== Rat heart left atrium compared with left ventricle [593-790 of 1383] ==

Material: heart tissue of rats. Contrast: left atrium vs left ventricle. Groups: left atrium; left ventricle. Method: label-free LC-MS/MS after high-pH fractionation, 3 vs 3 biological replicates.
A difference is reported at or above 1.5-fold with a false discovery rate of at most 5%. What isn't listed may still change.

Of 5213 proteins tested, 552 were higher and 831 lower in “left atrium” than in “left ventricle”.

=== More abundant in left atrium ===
gene name	protein	fold change	same direction in
Col4a2	collagen, type IV, alpha 2	2-fold	3/3
Sec61a1	Sec61 alpha 1 subunit (S. cerevisiae)	2-fold	3/3
Kif13b	kinesin family member 13B	2-fold	3/3
Copz1	coatomer protein complex, subunit zeta 1	2-fold	3/3
Actn4	actinin alpha 4	2-fold	3/3
Thumpd1	THUMP domain containing 1	2-fold	3/3
Snd1	staphylococcal nuclease and tudor domain containing 1	2-fold	3/3
Nrbp2	nuclear receptor binding protein 2	2-fold	3/3
Gprin3	GPRIN family member 3	2-fold	3/3
Xrcc1	DNA repair protein XRCC1	2-fold	3/3
Maged2	melanoma antigen, family D, 2	2-fold	3/3
Vwa5a	von Willebrand factor A domain containing 5A	2-fold	3/3
Ppp1r13l	protein phosphatase 1, regulatory subunit 13 like	2-fold	3/3
Pkp2	Plakophilin-2	2-fold	3/3
Myh6	myosin, heavy chain 6, cardiac muscle, alpha	2-fold	3/3
Spon1	spondin 1, extracellular matrix protein	1.9-fold	3/3
Cnpy2	canopy FGF signaling regulator 2	1.9-fold	3/3
Sun2	Sad1 and UNC84 domain containing 2	1.9-fold	3/3
Pcdh7	protocadherin 7	1.9-fold	3/3
Dsg2	desmoglein 2	1.9-fold	3/3
Synj1	Synaptojanin-1	1.9-fold	3/3
Filip1l	filamin A interacting protein 1-like	1.9-fold	3/3
Capza1	capping protein (actin filament) muscle Z-line, alpha 1	1.9-fold	3/3
Igf2r	insulin-like growth factor 2 receptor	1.9-fold	3/3
Gfpt1	glutamine fructose-6-phosphate transaminase 1	1.9-fold	3/3
Rbmxl1	RNA binding motif protein, X-linked-like 1B	1.9-fold	3/3
Tgfb1i1	transforming growth factor beta 1 induced transcript 1	1.9-fold	3/3
Tm9sf3	transmembrane 9 superfamily member 3	1.9-fold	3/3
Vnn1	vanin 1	1.9-fold	3/3
Mesdc2	mesoderm development candidate 2	1.9-fold	3/3
Wbp2	WW domain binding protein 2	1.9-fold	3/3
Nbea	neurobeachin	1.9-fold	3/3
Dnajc10	DnaJ homolog subfamily C member 10	1.9-fold	3/3
C5	Complement C5 C5a anaphylatoxin	1.9-fold	3/3
Apoh	apolipoprotein H (beta-2-glycoprotein I)	1.9-fold	3/3
Fmo3	flavin containing monooxygenase 3	1.9-fold	3/3
Prmt1	protein arginine methyltransferase 1	1.9-fold	3/3
Lrpap1	Alpha-2-macroglobulin receptor-associated protein	1.9-fold	3/3
Stxbp1	Syntaxin-binding protein 1	1.9-fold	3/3
Mtap	methylthioadenosine phosphorylase	1.9-fold	3/3
Stk3	serine/threonine kinase 3	1.9-fold	3/3
Ogdhl	oxoglutarate dehydrogenase-like	1.9-fold	3/3
Ppp1r10	protein phosphatase 1, regulatory subunit 10	1.9-fold	3/3
Stat5b	signal transducer and activator of transcription 5B	1.9-fold	3/3
Efemp1	EGF-containing fibulin-like extracellular matrix protein 1	1.9-fold	3/3
Pacsin3	protein kinase C and casein kinase substrate in neurons 3	1.9-fold	3/3
Tmem263	transmembrane protein 263	1.9-fold	3/3
Smarcd3	SWI/SNF related, matrix associated, actin dependent regulator of chromatin, subfamily d, member 3	1.9-fold	3/3
Thy1	Thy-1 cell surface antigen	1.9-fold	3/3
Rcn2	reticulocalbin 2, EF-hand calcium binding domain	1.9-fold	3/3
Cbfb	core-binding factor, beta subunit	1.9-fold	3/3
Mecp2	methyl CpG binding protein 2	1.9-fold	3/3
Scn7a	Sodium channel protein type 7 subunit alpha	1.9-fold	3/3
ENSRNOG00000048324	LPS-responsive vesicle trafficking, beach and anchor containing	1.9-fold	3/3
Nf1x	nuclear factor I/X (CCAAT-binding transcription factor)	1.9-fold	3/3
Galk1	galactokinase 1	1.9-fold	3/3
Pgm3	phosphoglucomutase 3	1.8-fold	3/3
Irf2bp1	interferon regulatory factor 2 binding protein 1	1.8-fold	3/3
Serpina10	Protein Z-dependent protease inhibitor	1.8-fold	3/3
Cope	coatomer protein complex, subunit epsilon	1.8-fold	3/3
Cdh13	cadherin 13	1.8-fold	3/3
Bag2	Bcl2-associated athanogene 2	1.8-fold	3/3
App	amyloid beta (A4) precursor protein	1.8-fold	3/3
Ppp4r3a	SMEK homolog 1, suppressor of mek1 (Dictyostelium)	1.8-fold	3/3
Ncam1	neural cell adhesion molecule 1	1.8-fold	3/3
Pbxip1	Pre-B-cell leukemia transcription factor-interacting protein 1	1.8-fold	3/3
Copb1	coatomer protein complex, subunit beta 1	1.8-fold	3/3
Dctn4	Dynactin subunit 4	1.8-fold	3/3
Copa	coatomer protein complex subunit alpha	1.8-fold	3/3
Ubr1	ubiquitin protein ligase E3 component n-recognin 1	1.8-fold	3/3
Hectd4	HECT domain containing E3 ubiquitin protein ligase 4	1.8-fold	3/3
G6pd	glucose-6-phosphate dehydrogenase	1.8-fold	3/3
Dpysl3	Dihydropyrimidinase-related protein 3	1.8-fold	3/3
Cmas	cytidine monophosphate N-acetylneuraminic acid synthetase	1.8-fold	3/3
Mlec	Malectin	1.8-fold	3/3
Stat6	signal transducer and activator of transcription 6, interleukin-4 induced	1.8-fold	3/3
Mthfd1l	methylenetetrahydrofolate dehydrogenase (NADP+ dependent) 1-like	1.8-fold	3/3
Pcolce	procollagen C-endopeptidase enhancer	1.8-fold	3/3
Vps26a	vacuolar protein sorting 26 homolog A (S. pombe)	1.8-fold	3/3
Lum	Lumican	1.8-fold	3/3
Reep3	receptor accessory protein 3	1.8-fold	3/3
Xpo5	exportin 5	1.8-fold	3/3
Abracl	ABRA C-terminal like	1.8-fold	3/3
C1H10orf76	similar to 9130011E15Rik protein	1.8-fold	3/3
Actc1	Actin, alpha cardiac muscle 1	1.8-fold	3/3
Synpo	synaptopodin	1.8-fold	3/3
Palm	Paralemmin-1	1.8-fold	3/3
Pc	pyruvate carboxylase	1.8-fold	3/3
Chm	choroideremia (Rab escort protein 1)	1.8-fold	3/3
Ppp4r2	protein phosphatase 4, regulatory subunit 2	1.8-fold	3/3
Itm2b	Integral membrane protein 2B	1.8-fold	3/3
Ltbp4	latent transforming growth factor beta binding protein 4	1.8-fold	3/3
Rcc1	regulator of chromosome condensation 1	1.8-fold	3/3
Stx12	Syntaxin-12	1.8-fold	3/3
Hexim1	Protein HEXIM1	1.8-fold	3/3
Fbln5	fibulin 5	1.8-fold	3/3
Atrn	attractin	1.8-fold	3/3
Rfesd	Rieske (Fe-S) domain containing	1.8-fold	3/3
Macroh2a1	Core histone macro-H2A.1	1.8-fold	3/3

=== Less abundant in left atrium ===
gene	name	fold change	same direction in
Lmcd1	LIM and cysteine-rich domains 1	2.6-fold	3/3
Cbr1	carbonyl reductase	2.6-fold	3/3
Timm21	Mitochondrial import inner membrane translocase subunit Tim21	2.6-fold	3/3
Sucla2	succinate-CoA ligase, ADP-forming, beta subunit	2.6-fold	3/3
Opa1	optic atrophy 1	2.6-fold	3/3
Hsdl2	hydroxysteroid dehydrogenase like 2	2.6-fold	3/3
Phb2	prohibitin 2	2.6-fold	3/3
Cox6b1	similar to cytochrome c oxidase, subunit VIb polypeptide 1	2.6-fold	3/3
ENSRNOG00000027433	aldo-keto reductase family 1, member B10 (aldose reductase)	2.6-fold	3/3
Acadl	Long-chain specific acyl-CoA dehydrogenase, mitochondrial	2.6-fold	3/3
Oxnad1	oxidoreductase NAD-binding domain containing 1	2.6-fold	3/3
Fdx1l	ferredoxin 1-like	2.6-fold	3/3
Glrx2	Glutaredoxin-2, mitochondrial	2.6-fold	3/3
Maip1	m-AAA protease-interacting protein 1, mitochondrial	2.6-fold	3/3
Rpl28	ribosomal protein L28-like	2.6-fold	3/3
RGD1311756	similar to hypothetical protein FLJ20950	2.6-fold	3/3
Gab1	GRB2-associated binding protein 1	2.6-fold	2/2
Ppp1r14c	Protein phosphatase 1 regulatory subunit 14C	2.6-fold	3/3
Rps3a	Small ribosomal subunit protein eS1	2.6-fold	3/3
Atp1a2	Sodium/potassium-transporting ATPase subunit alpha-2	2.6-fold	3/3
Bcs1l	BC1 (ubiquinol-cytochrome c reductase) synthesis-like	2.6-fold	3/3
Nmd3	NMD3 ribosome export adaptor	2.6-fold	3/3
Bcap29	B-cell receptor-associated protein 29	2.6-fold	3/3
Mrpl58	immature colon carcinoma transcript 1	2.6-fold	3/3
Ntpcr	nucleoside-triphosphatase, cancer-related	2.6-fold	3/3
Atp5mg	ATP synthase F(0) complex subunit g, mitochondrial	2.5-fold	3/3
Fh	Fumarate hydratase, mitochondrial	2.5-fold	3/3
Hadha	Trifunctional enzyme subunit alpha, mitochondrial	2.5-fold	3/3
Aifm1	Apoptosis-inducing factor 1, mitochondrial	2.5-fold	3/3
Pptc7	PTC7 protein phosphatase homolog (S. cerevisiae)	2.5-fold	3/3
Phyh	Phytanoyl-CoA dioxygenase, peroxisomal	2.5-fold	3/3
Akr1c15	Aldo-keto reductase family 1 member C15	2.5-fold	3/3
Mrpl2	Large ribosomal subunit protein uL2m	2.5-fold	3/3
Mrps18b	mitochondrial ribosomal protein S18B	2.5-fold	3/3
Msra	methionine sulfoxide reductase A	2.5-fold	3/3
Minos1	mitochondrial inner membrane organizing system 1	2.5-fold	3/3
Grpel1	GrpE protein homolog 1, mitochondrial	2.5-fold	3/3
Cmbl	Carboxymethylenebutenolidase homolog	2.5-fold	3/3
Ndufaf4	NADH dehydrogenase (ubiquinone) complex I, assembly factor 4	2.5-fold	3/3
Mrpl4	mitochondrial ribosomal protein L4	2.5-fold	3/3
Mrpl46	Large ribosomal subunit protein mL46	2.5-fold	3/3
Mcat	malonyl CoA:ACP acyltransferase (mitochondrial)	2.5-fold	3/3
Slc25a13	solute carrier family 25 (aspartate/glutamate carrier), member 13	2.5-fold	3/3
Bcat2	branched chain amino acid transaminase 2, mitochondrial	2.5-fold	3/3
Ptpmt1	protein tyrosine phosphatase, mitochondrial 1	2.5-fold	3/3
Got2	glutamic-oxaloacetic transaminase 2, mitochondrial	2.5-fold	3/3
Tmem159	transmembrane protein 159	2.5-fold	2/2
Grsf1	G-rich RNA sequence binding factor 1	2.5-fold	3/3
Mrpl22	mitochondrial ribosomal protein L22	2.5-fold	3/3
Pcca	propionyl CoA carboxylase, alpha polypeptide	2.5-fold	3/3
Ccdc127	coiled-coil domain containing 127	2.5-fold	3/3
Inpp5a	Inositol polyphosphate-5-phosphatase A	2.5-fold	3/3
Lrrc1	leucine rich repeat containing 1	2.5-fold	3/3
Vars2	valyl-tRNA synthetase 2, mitochondrial	2.5-fold	3/3
Uqcrq	ubiquinol-cytochrome c reductase, complex III subunit VII	2.5-fold	3/3
ENSRNOG00000034285	Uncharacterized protein	2.5-fold	3/3
Gstm7	Glutathione S-transferase Mu 7	2.5-fold	3/3
Cars2	cysteinyl-tRNA synthetase 2, mitochondrial	2.5-fold	3/3
Mrpl13	mitochondrial ribosomal protein L13	2.5-fold	3/3
Mmab	methylmalonic aciduria (cobalamin deficiency) cblB type	2.5-fold	3/3
Mrps15	Small ribosomal subunit protein uS15m	2.4-fold	3/3
ENSRNOG00000027694	ribosomal protein S7-like	2.4-fold	3/3
Got1	glutamic-oxaloacetic transaminase 1, soluble	2.4-fold	3/3
Ndrg4	NDRG family member 4	2.4-fold	3/3
Ndufa4	NADH dehydrogenase (ubiquinone) 1 alpha subcomplex, 4	2.4-fold	3/3
Aldh2	aldehyde dehydrogenase 2 family (mitochondrial)	2.4-fold	3/3
Igsf3	immunoglobulin superfamily, member 3	2.4-fold	3/3
Cyb5r1	cytochrome b5 reductase 1	2.4-fold	3/3
Tfrc	Transferrin receptor protein 1	2.4-fold	3/3
Kyat3	cysteine conjugate-beta lyase 2	2.4-fold	3/3
Gmpr	guanosine monophosphate reductase	2.4-fold	3/3
Pdhx	pyruvate dehydrogenase complex, component X	2.4-fold	3/3
Lmf1	lipase maturation factor 1	2.4-fold	3/3
Cavin4	Caveolae-associated protein 4	2.4-fold	3/3
Mrps11	mitochondrial ribosomal protein S11	2.4-fold	3/3
mrpl9	mitochondrial ribosomal protein L9	2.4-fold	3/3
Mrps30	mitochondrial ribosomal protein S30	2.4-fold	3/3
Ak2	adenylate kinase 2	2.4-fold	3/3
Mien1	migration and invasion enhancer 1	2.4-fold	2/2
Idh3g	isocitrate dehydrogenase 3 (NAD), gamma	2.4-fold	3/3
Mrpl44	mitochondrial ribosomal protein L44	2.4-fold	3/3
Slirp	SRA stem-loop interacting RNA binding protein	2.4-fold	3/3
Atad3a	ATPase family AAA domain-containing protein 3A	2.4-fold	3/3
RT1-Da	RT1 class II, locus Da	2.4-fold	3/3
Aprt	adenine phosphoribosyl transferase	2.4-fold	3/3
Tbrg4	transforming growth factor beta regulator 4	2.4-fold	3/3
Mrpl45	mitochondrial ribosomal protein L45	2.4-fold	3/3
Mrpl57	mitochondrial ribosomal protein 63	2.3-fold	3/3
Coq7	NADPH-dependent 3-demethoxyubiquinone 3-hydroxylase, mitochondrial	2.3-fold	3/3
Mtm1	Myotubularin	2.3-fold	3/3
Kcnq1	potassium voltage-gated channel, KQT-like subfamily, member 1	2.3-fold	2/2
Fn3k	fructosamine 3 kinase	2.3-fold	3/3
Mtif2	mitochondrial translational initiation factor 2	2.3-fold	3/3
Stoml2	Stomatin-like protein 2, mitochondrial	2.3-fold	3/3
Osbpl1a	oxysterol binding protein-like 1A	2.3-fold	3/3
Mybpc3	myosin binding protein C, cardiac	2.3-fold	3/3
Gcat	glycine C-acetyltransferase (2-amino-3-ketobutyrate-coenzyme A ligase)	2.3-fold	3/3
Sdha	succinate dehydrogenase complex, subunit A, flavoprotein (Fp)	2.3-fold	3/3
Slc25a42	Mitochondrial coenzyme A transporter SLC25A42	2.3-fold	3/3